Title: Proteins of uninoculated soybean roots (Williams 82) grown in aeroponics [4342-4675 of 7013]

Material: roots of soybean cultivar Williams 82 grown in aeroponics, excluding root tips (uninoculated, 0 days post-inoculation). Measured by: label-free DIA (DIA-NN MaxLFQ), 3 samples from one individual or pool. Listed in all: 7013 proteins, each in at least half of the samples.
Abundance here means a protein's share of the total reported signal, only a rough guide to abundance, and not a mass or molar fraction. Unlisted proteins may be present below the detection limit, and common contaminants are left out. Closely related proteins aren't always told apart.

Id,Name,Abundance (ppm)
nad2,NADH dehydrogenase subunit 2,28
LOC100787973,Cucumisin,28
GLYMA_07G205900,HotDog ACOT-type domain-containing protein,28
A0A0R0FSY9,Chloride channel protein,28
LOC100809071,Enoyl reductase (ER) domain-containing protein,28
LOC100778993,Xyloglucan endotransglucosylase/hydrolase,28
GLYMA_07G247900,Alanyl-transfer RNA synthetases family profile domain-containing protein,28
LOC100500562,Trm112p-like protein,28
GLYMA_11G152600,Brix domain-containing protein,28
LOC100784504,RING-type E3 ubiquitin transferase,27
LOC100791067,AUGMIN subunit 5,27
GLYMA_05G001000,methionyl-tRNA formyltransferase,27
LOC100807936,MACPF domain-containing protein,27
LOC100807830,RNA helicase,27
LOC100798498,PGG domain-containing protein,27
A0A0R0FFA2,Uncharacterized protein,27
GLYMA_18G080900,ABC-type xenobiotic transporter,27
LOC100814852,RRM domain-containing protein,27
GLYMA_05G191800,Uncharacterized protein,27
LOC100796303,arginine--tRNA ligase,27
GLYMA_17G113000,Phytocyanin domain-containing protein,27
LOC100306174,60S ribosomal protein L18a,27
LOC100789796,Arf-GAP domain-containing protein,27
I1N5P7,Protein kinase domain-containing protein,27
I1JV26,rhamnogalacturonan endolyase,27
LOC100816305,Lunapark domain-containing protein,27
A0A0R0JCD1,Non-specific serine/threonine protein kinase,27
A0A0R0FFX5,LisH domain-containing protein,27
LOC100305479,peptidylprolyl isomerase,27
LOC100811468,ABC-type xenobiotic transporter,27
LOC100815264,EF-hand domain-containing protein,27
GLYMA_13G145000,Phenylalanine ammonia-lyase,27
I1JGJ6,Cytokinin riboside 5'-monophosphate phosphoribohydrolase,27
LOC100780863,Protein CASP,27
GLYMA_10G120900,ubiquitinyl hydrolase 1,27
I1LIK7,biotin synthase,27
MMT1,methionine S-methyltransferase,27
LOC100778086,Glycosyltransferase,27
I1NF93,UBC core domain-containing protein,27
GLYMA_15G192700,Ig-like domain-containing protein,27
LOC100784513,5'-deoxynucleotidase,27
GLYMA_14G182100,NADPH--cytochrome P450 reductase,27
LOC100790245,Alpha/beta hydrolase fold-3 domain-containing protein,27
LOC100807525,C2 domain-containing protein,27
LOC100810005,Glutathione reductase,27
LOC100782119,Receptor-like serine/threonine-protein kinase,27
LOC100815533,Imidazole glycerol phosphate synthase hisHF,27
GLYMA_14G176600,Phospho-2-dehydro-3-deoxyheptonate aldolase,27
LOC100785452,Methyltransferase type 11 domain-containing protein,27
A0A368UHP9,C2 domain-containing protein,27
LOC100810116,Uncharacterized protein,27
LOC100808218,Ig-like domain-containing protein,27
LOC100789434,"Glycerol-3-phosphate acyltransferase, chloroplastic",27
LOC102662232,Gnk2-homologous domain-containing protein,27
LOC100780636,Protein kinase domain-containing protein,27
GLYMA_13G212700,procollagen-proline 4-dioxygenase,27
LOC100792313,GTP cyclohydrolase 1,27
LOC100791677,Diaminopimelate decarboxylase,27
LOC100802057,AMMECR1 domain-containing protein,27
fusA1,"Elongation factor G-1, chloroplastic",27
LOC100527887,DUF538 family protein,27
GLYMA_07G237800,GPN-loop GTPase,27
LOC100807743,ribose-phosphate diphosphokinase,27
A0A0R0EA65,"2-oxoglutarate dehydrogenase, mitochondrial",27
CYP14,Peptidyl-prolyl cis-trans isomerase,27
LOC100819116,histone acetyltransferase,27
LOC100816746,Sodium/hydrogen exchanger,27
A0A0R0FEV7,Leucine carboxyl methyltransferase 1 homolog,27
LOC100795989,Protein LURP-one-related 15,27
LOC100812785,Guanine nucleotide exchange factor SPIKE 1,27
C6TER0,Thiamine pyrophosphokinase,27
LOC100788425,Uncharacterized protein,27
LOC100804210,Protein kinase domain-containing protein,27
LOC100814161,mRNA-decapping enzyme-like protein,27
I1KN20,EF-hand domain-containing protein,27
LOC100779446,Nucleolar protein 56,27
GLYMA_16G157400,Receptor-like serine/threonine-protein kinase,27
LOC100808166,Vacuolar protein sorting-associated protein 62,27
I1JKK4,4-hydroxy-tetrahydrodipicolinate synthase,27
A0A0R0IMY2,Nucleoprotein TPR/MLP1 domain-containing protein,27
A0A0R0JAG1,Catalase,27
A0A0R0H2I0,"Membrane-associated 30 kDa protein, chloroplastic",27
I1M592,threonine synthase,27
I1JBE8,Cytochrome c-552/DMSO reductase-like haem-binding domain-containing protein,27
A0A0R0EF73,Protein MON2 homolog,27
A0A0R0KJN1,XS domain-containing protein,27
I1JJC9,Uncharacterized protein,27
GLYMA_19G185200,Rhodanese domain-containing protein,27
LOC100793021,4-alpha-glucanotransferase,27
LOC100779964,"Protein THYLAKOID FORMATION1, chloroplastic",27
LOC100777287,beta-galactosidase,27
LOC100806498,NAD-dependent epimerase/dehydratase domain-containing protein,27
LOC100808514,Isopentenyl-diphosphate delta-isomerase,27
A0A0R0I7M1,TMPIT-like protein,27
I1KP22,C2 domain-containing protein,27
A0A0R0EDA7,Terpene cyclase/mutase family member,27
LOC106797183,2Fe-2S ferredoxin-type domain-containing protein,27
I1KWA9,WRKY domain-containing protein,27
LOC100776992,Nuclear pore complex protein NUP58,26
LOC100789268,3-phosphoshikimate 1-carboxyvinyltransferase,26
GLYMA_10G178900,Pyruvate kinase,26
LOC100791675,Legumain prodomain domain-containing protein,26
GLYMA_08G108900,Serine hydroxymethyltransferase,26
GLYMA_05G037500,1-deoxy-D-xylulose-5-phosphate reductoisomerase,26
C6F122,Beta-galactosidase,26
I1K5Y5,Malic enzyme,26
A0A0R0J6N8,GST N-terminal domain-containing protein,26
GLYMA_01G215400,RmlD-like substrate binding domain-containing protein,26
LOC100783802,"Ubiquinone biosynthesis O-methyltransferase, mitochondrial",26
GLYMA_11G198300,Uncharacterized protein,26
LOC100778321,"phosphoglucomutase (alpha-D-glucose-1,6-bisphosphate-dependent)",26
LOC100802459,Lipoxygenase,26
LOC100799250,Dienelactone hydrolase domain-containing protein,26
GLYII-12,Metallo-beta-lactamase domain-containing protein,26
LOC100794167,Calcineurin-like phosphoesterase domain-containing protein,26
LOC100811036,PUM-HD domain-containing protein,26
LOC100795336,RRM domain-containing protein,26
I1LT30,CID domain-containing protein,26
GLYMA_03G208700,Uncharacterized protein,26
A0A0R0HJA5,Superoxide dismutase,26
GLYMA_10G188100,Actin-related protein 9,26
GLYMA_17G002300,NADH dehydrogenase [ubiquinone] 1 beta subcomplex subunit 3-B,26
A0A0R0HDN1,non-specific serine/threonine protein kinase,26
A0A0R0H004,Ubiquitin carboxyl-terminal hydrolase,26
LOC100787473,Phospholipid-transporting ATPase,26
LOC100786530,Flavin-containing monooxygenase,26
LOC100777587,Peptidase M20 dimerisation domain-containing protein,26
LOC547666,Lectin,26
LOC100789152,Pyrrolidone-carboxylate peptidase,26
I1MDN4,Importin N-terminal domain-containing protein,26
GLYMA_03G168000,ABC transporter domain-containing protein,26
LOC100806229,Uncharacterized protein,26
GLYMA_11G226500,Trafficking protein particle complex subunit,26
LOC100781622,Proteasome activator subunit 4,26
LOC100808700,Uncharacterized protein,26
LOC100807306,Transmembrane 9 superfamily member,26
GLYMA_09G248100,Calcineurin-like phosphoesterase domain-containing protein,26
GLYMA_05G020300,Mitochondrial import receptor subunit TOM5 homolog,26
LOC100816361,WEB family protein,26
LOC100783895,Homeobox domain-containing protein,26
I1KQJ1,Protein kinase domain-containing protein,26
I1LT91,RRM domain-containing protein,26
LOC100814321,TatD related DNase,26
LOC100779284,DEK-C domain-containing protein,26
GLYMA_05G042400,quinolinate synthase,26
LOC100806107,Glucose-6-phosphate 1-dehydrogenase,26
I1LW74,AMP-dependent synthetase/ligase domain-containing protein,26
GLYMA_11G071700,AAA+ ATPase domain-containing protein,26
LOC100805756,Uncharacterized protein,26
I1M6R8,peptide-methionine (S)-S-oxide reductase,26
LOC100802443,Receptor-like serine/threonine-protein kinase,26
LOC100777427,Expansin-like B1,26
LOC100777157,Spermidine hydroxycinnamoyl transferase,26
LOC100784458,C2 domain-containing protein,26
LOC100810297,ACT domain-containing protein,26
LOC100790553,Uncharacterized protein,26
A0A0R0JT66,Uncharacterized protein,26
LOC100780618,ABC transporter B family member 19,26
GLYMA_08G073600,Endoplasmic reticulum vesicle transporter C-terminal domain-containing protein,26
LOC100806669,K Homology domain-containing protein,26
LOC100816387,Fiber protein Fb15,26
LOC100790595,aspartyl aminopeptidase,26
LOC100809212,Tubulin-tyrosine ligase,26
I1L9D9,USP domain-containing protein,26
A0A0R0IQX1,AAA+ ATPase domain-containing protein,26
GLYMA_05G214000,"6-phosphogluconate dehydrogenase, decarboxylating",26
LOC100780239,SEC7 domain-containing protein,26
LOC100808333,Rfls8 protein,26
LOC100817152,Fe2OG dioxygenase domain-containing protein,26
LOC100777435,4-coumarate--CoA ligase-like 9,26
GLYMA_03G252100,Uncharacterized protein,26
LOC100777360,DDHD domain-containing protein,26
I1JKL8,DUF1499 domain-containing protein,26
LOC100785586,MBD domain-containing protein,26
LOC100813337,SURP and G-patch domain-containing protein 1-like protein,26
LOC100776957,AAA+ ATPase domain-containing protein,26
GPA1,Guanine nucleotide-binding protein alpha-1 subunit,26
LOC100806021,Uncharacterized protein,26
A0A0R0LGZ7,Protein kinase domain-containing protein,26
I1L8M8,UDP-glucuronate decarboxylase,26
LOC547729,beta-glucosidase,26
A0A0R0F6G8,Glutathione transferase,26
GLYMA_20G168100,60S ribosomal protein L3,26
LOC100788547,RWD domain-containing protein,26
GLYMA_10G244100,Acireductone dioxygenase,26
LOC100784203,inorganic diphosphatase,26
LOC100786047,Uncharacterized protein,26
LOC100785741,Nuclear pore complex protein Nup85,26
LOC100814149,Coatomer subunit gamma,26
I1JJT6,Mitochondrial import inner membrane translocase subunit,26
LOC100804883,DCD domain-containing protein,26
I1JXR7,Exostosin GT47 domain-containing protein,26
GLYMA_08G030800,Zinc protease PQQL-like,26
I1MUC0,Mediator of RNA polymerase II transcription subunit 17,26
LOC100787373,Suppressor of forked domain-containing protein,26
LOC100807009,Diphthine--ammonia ligase,26
LOC100778239,Uncharacterized protein,25
I1KW27,C3H1-type domain-containing protein,25
LOC100809450,CRAL-TRIO domain-containing protein,25
GLYMA_17G099600,AB hydrolase-1 domain-containing protein,25
LOC100791487,Methyltransferase type 11 domain-containing protein,25
ALDH2B5,Aldehyde dehydrogenase domain-containing protein,25
LOC100799701,J domain-containing protein,25
I1JB12,Histone deacetylase,25
LOC100796740,Uncharacterized protein,25
LOC100790138,RRM domain-containing protein,25
LOC100305423,Protein kinase domain-containing protein,25
GLYMA_11G207000,Cysteine-rich receptor-like protein kinase 2,25
A0A0R0EMF9,BZIP transcription factor,25
GLYMA_18G276800,Amino acid transporter transmembrane domain-containing protein,25
GLYMA_03G229000,Protein transport protein Sec24-like,25
LOC100814878,Zinc finger ZPR1-type domain-containing protein,25
LOC100777151,Enhancer of mRNA-decapping protein 4 WD40 repeat region domain-containing protein,25
LOC100777949,PA domain-containing protein,25
LOC100775789,STAS domain-containing protein,25
LOC100804594,PHD-type domain-containing protein,25
LOC100805294,phospholipase D,25
C6SZ12,U6 snRNA-associated Sm-like protein LSm1,25
GLYMA_07G000300,Uncharacterized protein,25
LOC100810228,Oxysterol-binding protein,25
GLYMA_12G108400,Protein kinase domain-containing protein,25
LOC100791220,non-specific serine/threonine protein kinase,25
LOC100798930,1-deoxy-D-xylulose-5-phosphate synthase,25
LOC100803699,choline-phosphate cytidylyltransferase,25
LOC100775609,CNH domain-containing protein,25
LOC100783433,Importin N-terminal domain-containing protein,25
GLYMA_03G038200,Peroxidase,25
I1NJ41,Single-stranded DNA-binding protein,25
LOC100817795,non-specific serine/threonine protein kinase,25
I1MLN7,Nop domain-containing protein,25
GLYMA_20G249400,Amidohydrolase-related domain-containing protein,25
LOC100792927,CWF21 domain-containing protein,25
LOC100791400,"Protein LUTEIN DEFICIENT 5, chloroplastic",25
LOC100817030,Peroxidase,25
GLYMA_05G010400,Uncharacterized protein,25
LOC100792416,EF-hand domain-containing protein,25
I1J4P0,TFIIS N-terminal domain-containing protein,25
GLYMA_03G131100,NAD-dependent epimerase/dehydratase domain-containing protein,25
LOC100795806,Uncharacterized protein,25
SMT2-1,Methyltransferase,25
LOC100794091,ACB domain-containing protein,25
GLYMA_03G080200,Uncharacterized protein,25
LOC100801664,Mediator of RNA polymerase II transcription subunit 25,25
LOC100812734,Thioredoxin domain-containing protein,25
LOC100790130,Protein farnesyltransferase/geranylgeranyltransferase type-1 subunit alpha,25
LOC100795286,Phosphoserine aminotransferase,25
LOC100808089,Vesicle-associated membrane protein 714,25
LOC100810190,Protoporphyrinogen oxidase,25
LOC100777707,AB hydrolase-1 domain-containing protein,25
LOC100804019,Armadillo-like repeats domain-containing protein,25
LOC100775548,Uncharacterized protein,25
LOC100798481,Calcium-transporting ATPase,25
A0A0R0J8D7,ATP-dependent (S)-NAD(P)H-hydrate dehydratase,25
GLYMA_14G123400,N-acetyltransferase domain-containing protein,25
LOC106796714,BED-type domain-containing protein,25
LOC100813339,"Multiple organellar RNA editing factor 1, mitochondrial",25
C6TDF4,RRM domain-containing protein,25
GLYMA_17G222800,3-hydroxyisobutyryl-CoA hydrolase,25
LOC100791273,Leucine-rich repeat-containing N-terminal plant-type domain-containing protein,25
A0A0R0E982,Aminopeptidase P N-terminal domain-containing protein,25
LOC100793418,J domain-containing protein,25
LOC100777597,Uncharacterized protein,25
LOC100807836,F-box domain-containing protein,25
LOC100811383,DUF3700 domain-containing protein,25
C6T568,EKC/KEOPS complex subunit TPRKB,25
GLYMA_20G249700,"DNA repair RAD52-like protein 2, chloroplastic",25
I1NGD4,Uncharacterized protein,25
LOC100808045,Uncharacterized protein,25
GLYMA_13G189400,Transcription factor CBF/NF-Y/archaeal histone domain-containing protein,25
GLYMA_02G202100,Phthiocerol/phthiodiolone dimycocerosyl transferase C-terminal domain-containing protein,25
I1MX60,Glutathione peroxidase,25
A0A0R0L9H1,CBM20 domain-containing protein,25
LOC100787756,SIS domain-containing protein,25
GLYMA_02G166300,FAD-binding PCMH-type domain-containing protein,25
LOC100526922,Histone deacetylase complex subunit SAP18,25
GLYMA_05G059400,Uncharacterized protein,25
LOC100805159,MSP domain-containing protein,25
LOC100813859,Nodulin-related protein 1,25
LOC100809491,ABC transporter domain-containing protein,25
GLYMA_03G157900,PPIase cyclophilin-type domain-containing protein,25
FEN1,Flap endonuclease 1,25
GLYMA_18G172500,Pantoate--beta-alanine ligase,25
GLYMA_06G084200,Nucleoside phosphorylase domain-containing protein,25
LOC100795139,Coiled-coil domain-containing protein SCD2,25
I1LH66,Calcium-transporting ATPase,25
LOC100815138,HotDog ACOT-type domain-containing protein,25
GLYMA_04G245900,Fe2OG dioxygenase domain-containing protein,25
A0A0R0I6J8,S1 motif domain-containing protein,25
A0A0R0F361,RING-type E3 ubiquitin transferase,24
I1JU83,poly(A)-specific ribonuclease,24
LOC100778160,protein-disulfide reductase,24
LOC100306378,"2-C-methyl-D-erythritol 2,4-cyclodiphosphate synthase",24
GLYMA_20G120600,Cytidyltransferase-like domain-containing protein,24
LOC100777838,Uncharacterized protein,24
LOC100775519,"Ferredoxin--nitrite reductase, chloroplastic",24
LOC100804683,protein-tyrosine-phosphatase,24
LOC100791333,Matrin-type domain-containing protein,24
LOC100818344,Protein kinase domain-containing protein,24
LOC100797921,Tudor domain-containing protein,24
LOC100527541,NADH-ubiquinone reductase complex 1 MLRQ subunit,24
LOC100805094,Mannosyltransferase,24
LOC100809716,Exocyst subunit Exo70 family protein,24
LOC100804845,TOG domain-containing protein,24
LOC100787614,Trafficking protein particle complex subunit 13,24
GLYMA_16G159900,Co-chaperone protein p23,24
LOC100796620,IST1-like protein,24
LOC100805313,mRNA decay factor PAT1 domain-containing protein,24
GLYMA_01G000900,DUF7906 domain-containing protein,24
LOC100804902,Uncharacterized protein,24
GLYMA_14G207800,Deoxyuridine 5'-triphosphate nucleotidohydrolase,24
LOC100801925,Saccharopine dehydrogenase NADP binding domain-containing protein,24
LOC100784168,Disease resistance protein RPM1,24
HDA6,Histone deacetylase domain-containing protein,24
LOC100798582,Dynamin-related protein 1C,24
LOC100800826,5'-nucleotidase,24
LOC100800630,Uncharacterized protein,24
LOC100789982,"Lon protease homolog 2, peroxisomal",24
A0A0R4J4T5,Leucine carboxyl methyltransferase 1 homolog,24
I1KBE3,DNA/RNA-binding protein Alba-like domain-containing protein,24
LOC100815466,K Homology domain-containing protein,24
SEOd,Sieve element occlusion d,24
C6T3X1,AAA+ ATPase domain-containing protein,24
LOC100808507,non-specific serine/threonine protein kinase,24
LOC100819621,PHD finger protein ALFIN-LIKE,24
DGAT2D,Diacylglycerol O-acyltransferase 2D,24
LOC100811943,Serine/threonine-protein phosphatase,24
LOC100798772,beta-fructofuranosidase,24
A0A0R0FL39,FKBP12-interacting protein of 37 kDa,24
C6SWI6,Coatomer subunit zeta,24
LOC100802953,Iron-sulfur protein NUBPL,24
A0A0R0HGY4,NAD-dependent epimerase/dehydratase domain-containing protein,24
LOC100777195,Inhibitor I9 domain-containing protein,24
LOC100816931,REF/SRPP-like protein,24
I1NEL5,G3BP-like protein,24